# B4DQZ7 – cDNA FLJ50838, highly similar to Apoptotic chromatin condensation inducer in thenucleus in Homo sapiens

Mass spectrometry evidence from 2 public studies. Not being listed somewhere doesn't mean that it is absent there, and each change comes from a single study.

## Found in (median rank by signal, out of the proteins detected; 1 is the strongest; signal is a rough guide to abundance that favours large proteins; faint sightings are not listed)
  HEL cells  no. 3500 of 5500 (1 study)
  GAMG cells  no. 5100 of 7400 (1 study)
  RKO cells  no. 5100 of 7400 (1 study)